Protein abundance in the cerebral cortex of wild-type male mice (1 to 454 of 4543)

Cerebral cortex was taken from 6-week-old male wild-type mice, which served as controls in a study of two genetic mouse models of autism spectrum disorder. The tissue was lysed whole and its proteins measured by label-free mass spectrometry.

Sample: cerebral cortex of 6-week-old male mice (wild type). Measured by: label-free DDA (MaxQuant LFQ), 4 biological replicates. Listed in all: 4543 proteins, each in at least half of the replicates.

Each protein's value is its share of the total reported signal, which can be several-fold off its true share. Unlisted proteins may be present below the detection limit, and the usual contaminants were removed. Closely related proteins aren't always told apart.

gene_name,name,abundance (%)
Gapdh,Glyceraldehyde-3-phosphate dehydrogenase,1.3
Ckb,Creatine kinase B-type,1.1
Atp1a3,Sodium/potassium-transporting ATPase subunit alpha-3,1.1
Calm3/Calm2/Calm1,Calmodulin-3,1.1
Plp1,Myelin proteolipid protein,1
Mbp,Myelin basic protein,0.94
Atp5f1b,"ATP synthase F(1) complex catalytic subunit beta, mitochondrial",0.94
Dpysl2,Dihydropyrimidinase-related protein 2,0.91
Mdh2,"Malate dehydrogenase, mitochondrial",0.7
Aldoa,Fructose-bisphosphate aldolase A,0.67
Camk2a,Calcium/calmodulin-dependent protein kinase type II subunit alpha,0.67
Slc1a2,Excitatory amino acid transporter 2,0.66
Rps27a/Uba52/Ubb/…,Ubiquitin-ribosomal protein eS31 fusion protein,0.61
Cnp,"2',3'-cyclic-nucleotide 3'-phosphodiesterase",0.6
Ywhaz,14-3-3 protein zeta/delta,0.6
Cs,"Citrate synthase, mitochondrial",0.59
Tubb2a,Tubulin beta-2A chain,0.58
Atp5f1a,"ATP synthase F(1) complex subunit alpha, mitochondrial",0.54
Nsf,Vesicle-fusing ATPase,0.53
H4c1,Histone H4,0.49
Tubb5,Tubulin beta-5 chain,0.49
Syp,Synaptophysin,0.48
Ywhag,14-3-3 protein gamma,0.47
Ppia,Peptidyl-prolyl cis-trans isomerase A,0.47
Basp1,Brain acid soluble protein 1,0.47
Atp1b1,Sodium/potassium-transporting ATPase subunit beta-1,0.46
Thy1,Thy-1 membrane glycoprotein,0.46
Atp1a1,Sodium/potassium-transporting ATPase subunit alpha-1,0.45
H3-5/H3-3a/H3c1,Histone H3.3C,0.45
Gnao1,Guanine nucleotide-binding protein G(o) subunit alpha,0.44
Pgam1,Phosphoglycerate mutase 1,0.43
Stxbp1,Syntaxin-binding protein 1,0.41
Sncb,Beta-synuclein,0.4
Snap91,Clathrin coat assembly protein AP180,0.4
Eno1,Alpha-enolase,0.39
Atp6v0c,V-type proton ATPase 16 kDa proteolipid subunit c,0.39
Cfl1,Cofilin-1,0.39
Tubb3,Tubulin beta-3 chain,0.38
Pkm,Pyruvate kinase PKM,0.38
Slc25a4,ADP/ATP translocase 1,0.37
Mdh1,"Malate dehydrogenase, cytoplasmic",0.37
Hspa8,Heat shock cognate 71 kDa protein,0.36
Cltc,Clathrin heavy chain 1,0.34
Atp5f1d,"ATP synthase F(1) complex subunit delta, mitochondrial",0.34
Aco2,"Aconitate hydratase, mitochondrial",0.34
Gpm6a,Neuronal membrane glycoprotein M6-a,0.33
Uchl1,Ubiquitin carboxyl-terminal hydrolase isozyme L1,0.33
Gpi,Glucose-6-phosphate isomerase,0.33
Tubb4b,Tubulin beta-4B chain,0.33
Vdac1,Non-selective voltage-gated ion channel VDAC1,0.32
Glul,Glutamine synthetase,0.32
Cox5a,"Cytochrome c oxidase subunit 5A, mitochondrial",0.32
Tuba4a,Tubulin alpha-4A chain,0.32
Syn1,Synapsin-1,0.31
Eno2,Gamma-enolase,0.31
Cycs,"Cytochrome c, somatic",0.31
Tpi1,Triosephosphate isomerase,0.31
Gap43,Neuromodulin,0.3
Ckmt1,"Creatine kinase U-type, mitochondrial",0.3
Pebp1,Phosphatidylethanolamine-binding protein 1,0.3
Actbl2,Beta-actin-like protein 2,0.29
Tppp,Tubulin polymerization-promoting protein,0.28
Eef1a2,Elongation factor 1-alpha 2,0.28
Tubb4a,Tubulin beta-4A chain,0.27
Mif,Macrophage migration inhibitory factor,0.27
Pgk1,Phosphoglycerate kinase 1,0.27
Got2,"Aspartate aminotransferase, mitochondrial",0.27
Mtco2,Cytochrome c oxidase subunit 2,0.27
Ndufa4,Cytochrome c oxidase subunit NDUFA4,0.26
Slc1a3,Excitatory amino acid transporter 1,0.26
Atp6v1b2,"V-type proton ATPase subunit B, brain isoform",0.26
Ldhb,L-lactate dehydrogenase B chain,0.26
Atp6v1a,V-type proton ATPase catalytic subunit A,0.25
Snap25,Synaptosomal-associated protein 25,0.25
Rab3a,Ras-related protein Rab-3A,0.24
Atp5pb,"ATP synthase peripheral stalk subunit b, mitochondrial",0.24
Ywhae,14-3-3 protein epsilon,0.24
Adss1,Adenylosuccinate synthetase isozyme 1,0.23
Kiaa1671,Uncharacterized protein KIAA1671,0.23
Nid2,Nidogen-2,0.23
Atp1a2,Sodium/potassium-transporting ATPase subunit alpha-2,0.23
Arf3/Arf1,ADP-ribosylation factor 3,0.23
Dnm1,Dynamin-1,0.22
Sod1,Superoxide dismutase [Cu-Zn],0.22
Slc25a5,ADP/ATP translocase 2,0.22
Hist1h2bp/H2bc12/H2bc4/…,Histone H2B type 1-P,0.22
Cox4i1,"Cytochrome c oxidase subunit 4 isoform 1, mitochondrial",0.22
Hspd1,"60 kDa heat shock protein, mitochondrial",0.22
Eef1a1,Elongation factor 1-alpha 1,0.22
Syt1,Synaptotagmin-1,0.21
Ldha,L-lactate dehydrogenase A chain,0.21
Sptan1,"Spectrin alpha chain, non-erythrocytic 1",0.21
Nrgn,Neurogranin,0.21
Vsnl1,Visinin-like protein 1,0.2
Rnf180,E3 ubiquitin-protein ligase RNF180,0.2
Gnb1,Guanine nucleotide-binding protein G(I)/G(S)/G(T) subunit beta-1,0.2
Ap2b1,AP-2 complex subunit beta,0.2
Slc25a3,Solute carrier family 25 member 3,0.19
Stx1b,Syntaxin-1B,0.19
Actg1,"Actin, cytoplasmic 2",0.19
Got1,"Aspartate aminotransferase, cytoplasmic",0.19
Ywhah,14-3-3 protein eta,0.18
Atp5pd,"ATP synthase peripheral stalk subunit d, mitochondrial",0.18
Hk1,Hexokinase-1,0.18
Uqcrc1,"Cytochrome b-c1 complex subunit 1, mitochondrial",0.18
Idh3a,"Isocitrate dehydrogenase [NAD] subunit alpha, mitochondrial",0.17
Rtn1,Reticulon-1,0.17
Ppp3ca,Protein phosphatase 3 catalytic subunit alpha,0.17
Atp6v0a1,V-type proton ATPase 116 kDa subunit a 1,0.17
Slc6a1,Sodium- and chloride-dependent GABA transporter 1,0.17
Prdx5,"Peroxiredoxin-5, mitochondrial",0.17
Prdx6,Peroxiredoxin-6,0.17
Ncam1,Neural cell adhesion molecule 1,0.17
Ncald,Neurocalcin-delta,0.16
Snca,Alpha-synuclein,0.16
Ntm,Neurotrimin,0.16
Fh,"Fumarate hydratase, mitochondrial",0.16
Alb,Albumin,0.16
Ndrg2,Protein NDRG2,0.16
Aldoc,Fructose-bisphosphate aldolase C,0.16
Gpm6b,Neuronal membrane glycoprotein M6-b,0.16
Syn2,Synapsin-2,0.16
Dbi,Acyl-CoA-binding protein,0.15
Pacsin1,Protein kinase C and casein kinase substrate in neurons protein 1,0.15
Ca2,Carbonic anhydrase 2,0.15
Mark2,Serine/threonine-protein kinase MARK2,0.15
Cox6b1,Cytochrome c oxidase subunit 6B1,0.15
Cplx2,Complexin-2,0.15
Tuba1a/Tuba3a,Tubulin alpha-1A chain,0.15
Vamp2,Vesicle-associated membrane protein 2,0.15
Myh10,Myosin-10,0.15
Uqcrc2,"Cytochrome b-c1 complex subunit 2, mitochondrial",0.15
Stx1a,Syntaxin-1A,0.14
Hsp90aa1,Heat shock protein HSP 90-alpha,0.14
Syngr1,Synaptogyrin-1,0.14
Hsp90ab1,Heat shock protein HSP 90-beta,0.14
Ywhab,14-3-3 protein beta/alpha,0.14
Cox6a1,"Cytochrome c oxidase subunit 6A1, mitochondrial",0.14
Cadps2,Calcium-dependent secretion activator 2,0.14
Atp5pf,"ATP synthase peripheral stalk subunit F6, mitochondrial",0.14
Nptn,Neuroplastin,0.14
Pfn2,Profilin-2,0.14
Sptbn1,"Spectrin beta chain, non-erythrocytic 1",0.14
Pdia3,Protein disulfide-isomerase A3,0.14
Atp1b2,Sodium/potassium-transporting ATPase subunit beta-2,0.14
Dnm2,Dynamin-2,0.14
Tubb2b,Tubulin beta-2B chain,0.14
Ppp2r1a,Serine/threonine-protein phosphatase 2A 65 kDa regulatory subunit A alpha isoform,0.14
Mapt,Microtubule-associated protein tau,0.13
Atp5po,"ATP synthase peripheral stalk subunit OSCP, mitochondrial",0.13
Dpysl5,Dihydropyrimidinase-related protein 5,0.13
Ap2a2,AP-2 complex subunit alpha-2,0.13
Rtn3,Reticulon-3,0.13
Nefm,Neurofilament medium polypeptide,0.13
Uqcr10,Cytochrome b-c1 complex subunit 9,0.13
Crmp1,Dihydropyrimidinase-related protein 1,0.13
Abat,"4-aminobutyrate aminotransferase, mitochondrial",0.13
Pdhb,"Pyruvate dehydrogenase E1 component subunit beta, mitochondrial",0.13
Septin7,Septin-7,0.13
Gdi1,Rab GDP dissociation inhibitor alpha,0.13
Fkbp1a,Peptidyl-prolyl cis-trans isomerase FKBP1A,0.12
Ndufa10,"NADH dehydrogenase [ubiquinone] 1 alpha subcomplex subunit 10, mitochondrial",0.12
Atp2b2,Plasma membrane calcium-transporting ATPase 2,0.12
Glud1,"Glutamate dehydrogenase 1, mitochondrial",0.12
Gdi2,Rab GDP dissociation inhibitor beta,0.12
Camk2b,Calcium/calmodulin-dependent protein kinase type II subunit beta,0.12
Map2,Microtubule-associated protein 2,0.12
Atp6v0d1,V-type proton ATPase subunit d 1,0.12
Slc25a12,"Electrogenic aspartate/glutamate antiporter SLC25A12, mitochondrial",0.11
Atp5f1c,"ATP synthase F(1) complex subunit gamma, mitochondrial",0.11
Vdac3,Non-selective voltage-gated ion channel VDAC3,0.11
Cox6c,Cytochrome c oxidase subunit 6C,0.11
Sod2,"Superoxide dismutase [Mn], mitochondrial",0.11
Hpcal4,Hippocalcin-like protein 4,0.11
Slc4a4,Electrogenic sodium bicarbonate cotransporter 1,0.11
Hspe1,"10 kDa heat shock protein, mitochondrial",0.11
Atp6v1e1,V-type proton ATPase subunit E 1,0.11
Vcp,Transitional endoplasmic reticulum ATPase,0.11
Cse1l,Exportin-2,0.11
Prdx1,Peroxiredoxin-1,0.11
Add1,Alpha-adducin,0.11
Dynll2,"Dynein light chain 2, cytoplasmic",0.11
Crym,Ketimine reductase mu-crystallin,0.11
Gls,"Glutaminase kidney isoform, mitochondrial",0.11
Dpysl3,Dihydropyrimidinase-related protein 3,0.11
Omg,Oligodendrocyte-myelin glycoprotein,0.1
Septin5,Septin-5,0.1
Ap2a1,AP-2 complex subunit alpha-1,0.1
Hspa12a,Heat shock 70 kDa protein 12A,0.1
Ina,Alpha-internexin,0.1
Arhgdia,Rho GDP-dissociation inhibitor 1,0.1
Atp5mj,"ATP synthase F(0) complex subunit j, mitochondrial",0.1
Ppp3r1,Calcineurin subunit B type 1,0.1
Prdx2,Peroxiredoxin-2,0.1
Atp5me,"ATP synthase F(0) complex subunit e, mitochondrial",0.1
Oxct1,"Succinyl-CoA:3-ketoacid coenzyme A transferase 1, mitochondrial",0.1
Ywhaq,14-3-3 protein theta,0.1
Mtor,Serine/threonine-protein kinase mTOR,0.099
Gda,Guanine deaminase,0.099
Idh3g,"Isocitrate dehydrogenase [NAD] subunit gamma 1, mitochondrial",0.099
Rtn4,Reticulon-4,0.098
Hnrnpa3,Heterogeneous nuclear ribonucleoprotein A3,0.098
Tkt,Transketolase,0.098
Cntn1,Contactin-1,0.098
Dbn1,Drebrin,0.098
Sfxn3,Sideroflexin-3,0.097
Cyc1,"Cytochrome c1, heme protein, mitochondrial",0.097
Map6,Microtubule-associated protein 6,0.096
Rab14,Ras-related protein Rab-14,0.095
Actr1b,Beta-centractin,0.094
Atp6v1g2,V-type proton ATPase subunit G 2,0.094
Npepps,Puromycin-sensitive aminopeptidase,0.093
Vdac2,Non-selective voltage-gated ion channel VDAC2,0.093
Atp2b1,Plasma membrane calcium-transporting ATPase 1,0.093
Uqcrh,"Cytochrome b-c1 complex subunit 6, mitochondrial",0.093
Gstm1,Glutathione S-transferase Mu 1,0.092
Atp5mg,"ATP synthase F(0) complex subunit g, mitochondrial",0.092
Napb,Beta-soluble NSF attachment protein,0.092
Atp6v1h,V-type proton ATPase subunit H,0.092
Hnrnpk,Heterogeneous nuclear ribonucleoprotein K,0.091
Eef2,Elongation factor 2,0.091
Hnrnpa2b1,Heterogeneous nuclear ribonucleoproteins A2/B1,0.09
Marcks,Myristoylated alanine-rich C-kinase substrate,0.089
Acot7,Cytosolic acyl coenzyme A thioester hydrolase,0.089
Gnb2,Guanine nucleotide-binding protein G(I)/G(S)/G(T) subunit beta-2,0.088
Cisd1,CDGSH iron-sulfur domain-containing protein 1,0.088
Ap2s1,AP-2 complex subunit sigma,0.088
Hpca,Neuron-specific calcium-binding protein hippocalcin,0.088
Pura,Transcriptional activator protein Pur-alpha,0.086
Mtatp8,ATP synthase F(0) complex subunit 8,0.086
Nefl,Neurofilament light polypeptide,0.085
Mgst3,"Glutathione S-transferase 3, mitochondrial",0.085
Atp5mf,"ATP synthase F(0) complex subunit f, mitochondrial",0.085
Pfkm,"ATP-dependent 6-phosphofructokinase, muscle type",0.085
Ahcyl1,S-adenosylhomocysteine hydrolase-like protein 1,0.085
Coro1a,Coronin-1A,0.084
Sh3gl2,Endophilin-A1,0.084
Fscn1,Fascin,0.084
Gpd2,"Glycerol-3-phosphate dehydrogenase, mitochondrial",0.083
Dnajc5,DnaJ homolog subfamily C member 5,0.083
Cplx1,Complexin-1,0.083
Dld,"Dihydrolipoyl dehydrogenase, mitochondrial",0.083
Gpd1l,Glycerol-3-phosphate dehydrogenase 1-like protein,0.083
Acat1,"Acetyl-CoA acetyltransferase, mitochondrial",0.082
Ap2m1,AP-2 complex subunit mu,0.082
Rac1/Rac2,Ras-related C3 botulinum toxin substrate 1,0.082
Arpc1a,Actin-related protein 2/3 complex subunit 1A,0.082
Ndufs1,"NADH-ubiquinone oxidoreductase 75 kDa subunit, mitochondrial",0.081
Gstp1/Gstp2,Glutathione S-transferase P 1,0.081
Wdr1,WD repeat-containing protein 1,0.08
Dynll1,"Dynein light chain 1, cytoplasmic",0.08
Calr,Calreticulin,0.079
Tagln3,Transgelin-3,0.079
Slc12a5,Solute carrier family 12 member 5,0.079
Sirpa,Tyrosine-protein phosphatase non-receptor type substrate 1,0.079
Prdx4,Peroxiredoxin-4,0.078
Cap1,Adenylyl cyclase-associated protein 1,0.078
Uqcrfs1,"Cytochrome b-c1 complex subunit Rieske, mitochondrial",0.078
Map1a,Microtubule-associated protein 1A,0.077
Camkv,CaM kinase-like vesicle-associated protein,0.077
Nme1,Nucleoside diphosphate kinase A,0.076
Txn,Thioredoxin,0.076
Uqcrq,Cytochrome b-c1 complex subunit 8,0.076
Pdha1,"Pyruvate dehydrogenase E1 component subunit alpha, somatic form, mitochondrial",0.076
Sdha,"Succinate dehydrogenase [ubiquinone] flavoprotein subunit, mitochondrial",0.076
Cd81,CD81 antigen,0.076
Slc25a22,Mitochondrial glutamate carrier 1,0.075
Atp2a2,Sarcoplasmic/endoplasmic reticulum calcium ATPase 2,0.074
Clta,Clathrin light chain A,0.074
Dync1h1,Cytoplasmic dynein 1 heavy chain 1,0.073
Sucla2,"Succinate--CoA ligase [ADP-forming] subunit beta, mitochondrial",0.073
Ap1b1,AP-1 complex subunit beta-1,0.072
Cd47,Leukocyte surface antigen CD47,0.072
Ak1,Adenylate kinase isoenzyme 1,0.071
Scamp5,Secretory carrier-associated membrane protein 5,0.071
Slc17a7,Vesicular glutamate transporter 1,0.07
Uqcrb,Cytochrome b-c1 complex subunit 7,0.07
Eef1g,Elongation factor 1-gamma,0.069
Mtco1,Cytochrome c oxidase subunit 1,0.069
Matr3,Matrin-3,0.068
Mtch2,Mitochondrial carrier homolog 2,0.068
Park7,Parkinson disease protein 7 homolog,0.067
Hint1,Adenosine 5'-monophosphoramidase HINT1,0.066
Cadm2,Cell adhesion molecule 2,0.066
S100b,Protein S100-B,0.066
Hnrnpd,Heterogeneous nuclear ribonucleoprotein D0,0.066
Palm,Paralemmin-1,0.065
Pcbp2,Poly(rC)-binding protein 2,0.065
Sv2a,Synaptic vesicle glycoprotein 2A,0.065
Amph,Amphiphysin,0.064
Map1lc3a,Microtubule-associated protein 1 light chain 3 alpha,0.064
Acaca,Acetyl-CoA carboxylase 1,0.064
Uba1,Ubiquitin-like modifier-activating enzyme 1,0.064
Cyb5b,Cytochrome b5 type B,0.064
Pcp4,Calmodulin regulator protein PCP4,0.064
Tpt1,Translationally-controlled tumor protein,0.064
Sirt2,NAD-dependent protein deacetylase sirtuin-2,0.063
Septin6,Septin-6,0.063
Psd3,PH and SEC7 domain-containing protein 3,0.063
Bin1,Myc box-dependent-interacting protein 1,0.063
Cnrip1,CB1 cannabinoid receptor-interacting protein 1,0.062
Mpc1,Mitochondrial pyruvate carrier 1,0.062
Ndufa9,"NADH dehydrogenase [ubiquinone] 1 alpha subcomplex subunit 9, mitochondrial",0.062
Stip1,Stress-induced-phosphoprotein 1,0.062
Arhgap22,Rho GTPase-activating protein 22,0.062
Ttn,Titin,0.062
Arpc4,Actin-related protein 2/3 complex subunit 4,0.062
Ndufa8,NADH dehydrogenase [ubiquinone] 1 alpha subcomplex subunit 8,0.062
Fabp3,"Fatty acid-binding protein, heart",0.062
Atp5mk,"ATP synthase F(0) complex subunit k, mitochondrial",0.062
Ran,GTP-binding nuclear protein Ran,0.061
Csrp1,Cysteine and glycine-rich protein 1,0.061
Gatd3,"Glutamine amidotransferase-like class 1 domain-containing protein 3, mitochondrial",0.061
Phb2,Prohibitin-2,0.061
Slc8a2,Sodium/calcium exchanger 2,0.061
Ncdn,Neurochondrin,0.061
Pdxk,Pyridoxal kinase,0.06
Dlat,"Dihydrolipoyllysine-residue acetyltransferase component of pyruvate dehydrogenase complex, mitochondrial",0.06
Otub1,Ubiquitin thioesterase OTUB1,0.06
Syngr3,Synaptogyrin-3,0.059
Sv2b,Synaptic vesicle glycoprotein 2B,0.059
Ndufb4,NADH dehydrogenase [ubiquinone] 1 beta subcomplex subunit 4,0.059
Calb1,Calbindin,0.058
Prkcb,Protein kinase C beta type,0.058
Prkcg,Protein kinase C gamma type,0.058
Atp5f1e,"ATP synthase F(1) complex subunit epsilon, mitochondrial",0.058
Lsamp,Limbic system-associated membrane protein,0.058
Suclg1,"Succinate--CoA ligase [ADP/GDP-forming] subunit alpha, mitochondrial",0.058
Ube2n,Ubiquitin-conjugating enzyme E2 N,0.058
Rpl7,Large ribosomal subunit protein uL30,0.058
Atp6v1d,V-type proton ATPase subunit D,0.057
Rab2a,Ras-related protein Rab-2A,0.057
Syngap1,Ras/Rap GTPase-activating protein SynGAP,0.057
Usp5,Ubiquitin carboxyl-terminal hydrolase 5,0.057
Ogdh,2-oxoglutarate dehydrogenase complex component E1,0.057
Mtpn,Myotrophin,0.057
Hnrnpl,Heterogeneous nuclear ribonucleoprotein L,0.057
Pfn1,Profilin-1,0.056
Dstn,Destrin,0.056
Mapk1,Mitogen-activated protein kinase 1,0.056
Psma2,Proteasome subunit alpha type-2,0.056
Rap1gds1,Rap1 GTPase-GDP dissociation stimulator 1,0.055
Ank2,Ankyrin-2,0.055
Mag,Myelin-associated glycoprotein,0.054
Dlg4,Disks large homolog 4,0.054
Slc8a1,Sodium/calcium exchanger 1,0.054
Actr2,Actin-related protein 2,0.054
Crip2,Cysteine-rich protein 2,0.054
Pfkp,"ATP-dependent 6-phosphofructokinase, platelet type",0.053
Epb41l3,Band 4.1-like protein 3,0.053
Cox7a2,"Cytochrome c oxidase subunit 7A2, mitochondrial",0.053
Nfasc,Neurofascin,0.053
Ndufb8,"NADH dehydrogenase [ubiquinone] 1 beta subcomplex subunit 8, mitochondrial",0.053
Negr1,Neuronal growth regulator 1,0.053
Fabp5,Fatty acid-binding protein 5,0.053
H1-4,Histone H1.4,0.053
Dlst,"Dihydrolipoyllysine-residue succinyltransferase component of 2-oxoglutarate dehydrogenase complex, mitochondrial",0.053
Mog,Myelin-oligodendrocyte glycoprotein,0.053
Ptprz1,Receptor-type tyrosine-protein phosphatase zeta,0.052
Septin8,Septin-8,0.052
Cap2,Adenylyl cyclase-associated protein 2,0.052
Dclk1,Serine/threonine-protein kinase DCLK1,0.052
Srr,Serine racemase,0.052
Septin11,Septin-11,0.052
Immt,MICOS complex subunit Mic60,0.051
Prkar2b,cAMP-dependent protein kinase type II-beta regulatory subunit,0.051
Arpc2,Actin-related protein 2/3 complex subunit 2,0.051
Nme2,Nucleoside diphosphate kinase B,0.051
Me3,"NADP-dependent malic enzyme, mitochondrial",0.051
Capza2,F-actin-capping protein subunit alpha-2,0.05
Rplp2,Large ribosomal subunit protein P2,0.05
Rab3c,Ras-related protein Rab-3C,0.05
Stmn1,Stathmin,0.05
Hspa9,"Stress-70 protein, mitochondrial",0.05
Gstm5,Glutathione S-transferase Mu 5,0.05
Bcan,Brevican core protein,0.05
Eef1b,Elongation factor 1-beta,0.05
Map1b,Microtubule-associated protein 1B,0.049
Prrt2,Proline-rich transmembrane protein 2,0.049
Tnr,Tenascin-R,0.049
Ly6h,Lymphocyte antigen 6H,0.049
Eif4a2,Eukaryotic initiation factor 4A-II,0.049
Actn1,Alpha-actinin-1,0.049
Rab1a,Ras-related protein Rab-1A,0.049
Atp6v1c1,V-type proton ATPase subunit C 1,0.049
Ndufv1,"NADH dehydrogenase [ubiquinone] flavoprotein 1, mitochondrial",0.049
Mtnd5,NADH-ubiquinone oxidoreductase chain 5,0.049
Cand1,Cullin-associated NEDD8-dissociated protein 1,0.049
Ndufv2,"NADH dehydrogenase [ubiquinone] flavoprotein 2, mitochondrial",0.048
Ckap4,Cytoskeleton-associated protein 4,0.048
Cadm3,Cell adhesion molecule 3,0.048
Bdh1,"D-beta-hydroxybutyrate dehydrogenase, mitochondrial",0.048
Mtnd4,NADH-ubiquinone oxidoreductase chain 4,0.048
Ndufs6,"NADH dehydrogenase [ubiquinone] iron-sulfur protein 6, mitochondrial",0.048
Actr1a,Alpha-centractin,0.047
Cadps,Calcium-dependent secretion activator 1,0.047
Cct6a,T-complex protein 1 subunit zeta,0.047
Akap5,A-kinase anchor protein 5,0.047
Cox5b,"Cytochrome c oxidase subunit 5B, mitochondrial",0.047
Ola1,Obg-like ATPase 1,0.047
Slc25a11,Mitochondrial 2-oxoglutarate/malate carrier protein,0.047
Capzb,F-actin-capping protein subunit beta,0.047
Map2k1,Dual specificity mitogen-activated protein kinase kinase 1,0.047
Eif4h,Eukaryotic translation initiation factor 4H,0.047
Nipsnap1,Protein NipSnap homolog 1,0.046
Dpysl4,Dihydropyrimidinase-related protein 4,0.046
Hadha,"Trifunctional enzyme subunit alpha, mitochondrial",0.046
Actr3,Actin-related protein 3,0.046
Slc2a3,"Solute carrier family 2, facilitated glucose transporter member 3",0.046
Phb1,Prohibitin 1,0.046
Prnp,Major prion protein,0.046
Pygb,"Glycogen phosphorylase, brain form",0.045
Srp54,Signal recognition particle subunit SRP54,0.045
Gnai1,Guanine nucleotide-binding protein G(i) subunit alpha-1,0.045
Gnaq,Guanine nucleotide-binding protein G(q) subunit alpha,0.045
Pitpna,Phosphatidylinositol transfer protein alpha isoform,0.045
Ndufs3,"NADH dehydrogenase [ubiquinone] iron-sulfur protein 3, mitochondrial",0.044
Ndufs2,"NADH dehydrogenase [ubiquinone] iron-sulfur protein 2, mitochondrial",0.044
Cend1,Cell cycle exit and neuronal differentiation protein 1,0.044
Ndufc2,NADH dehydrogenase [ubiquinone] 1 subunit C2,0.044
Ndufa11,NADH dehydrogenase [ubiquinone] 1 alpha subcomplex subunit 11,0.044
Gnas,Guanine nucleotide-binding protein G(s) subunit alpha isoforms short,0.044
Cltb,Clathrin light chain B,0.043
Pafah1b2,Platelet-activating factor acetylhydrolase IB subunit alpha2,0.043
Tufm,"Elongation factor Tu, mitochondrial",0.043
Cct5,T-complex protein 1 subunit epsilon,0.043
Slc3a2,Amino acid transporter heavy chain SLC3A2,0.043
Pak1,Serine/threonine-protein kinase PAK 1,0.043
Ndufa13,NADH dehydrogenase [ubiquinone] 1 alpha subcomplex subunit 13,0.043
Prickle2,Prickle-like protein 2,0.043
Cct4,T-complex protein 1 subunit delta,0.043
Cyrib,CYFIP-related Rac1 interactor B,0.043
Tpm3,Tropomyosin alpha-3 chain,0.043
Phyhip,Phytanoyl-CoA hydroxylase-interacting protein,0.042
Dnm1l,Dynamin-1-like protein,0.042
Hspa4,Heat shock 70 kDa protein 4,0.042
Mapre3,Microtubule-associated protein RP/EB family member 3,0.042
Ranbp2,E3 SUMO-protein ligase RanBP2,0.042
Scamp1,Secretory carrier-associated membrane protein 1,0.041
Hsp90b1,Endoplasmin,0.041
Atp6ap1,V-type proton ATPase subunit S1,0.041
Rhoa,Transforming protein RhoA,0.041
Sh3bgrl3,SH3 domain-binding glutamic acid-rich-like protein 3,0.041
Arpc3,Actin-related protein 2/3 complex subunit 3,0.041
Ctsd,Cathepsin D,0.041
Qdpr,Dihydropteridine reductase,0.041
Septin3,Neuronal-specific septin-3,0.041
Hmgb1,High mobility group protein B1,0.041
Nedd8,Ubiquitin-like protein NEDD8,0.04
Lasp1,LIM and SH3 domain protein 1,0.04
Atp6v1f,V-type proton ATPase subunit F,0.04
Rph3a,Rabphilin-3A,0.04
Kpnb1,Importin subunit beta-1,0.04
Snd1,Staphylococcal nuclease domain-containing protein 1,0.04

The top of the list is characteristic of brain: myelin proteins (Plp1, Mbp, Cnp), the neuronal Na+/K+-ATPase alpha-3 subunit, the astrocytic glutamate transporter Slc1a2, and synaptic proteins such as synaptophysin and Nsf, alongside glycolytic and mitochondrial energy enzymes.